**Chlorocebus sabaeus STT3B, STT3 oligosaccharyltransferase complex catalytic subunit B [A0A0D9RB92]**

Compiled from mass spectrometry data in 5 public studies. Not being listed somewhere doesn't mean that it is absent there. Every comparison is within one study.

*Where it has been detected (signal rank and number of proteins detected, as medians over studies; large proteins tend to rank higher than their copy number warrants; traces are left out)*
  COS-7 cells	rank 420 of 7900 (1 study)
  Vero E6 cells (Chlorocebus sabaeus with Severe acute respiratory syndrome coronavirus 2)	rank 1200 of 4300 (4 studies, 760 to 3200)
  Vero E6 cells	rank 2000 of 5100 (2 studies, 600 to 3300)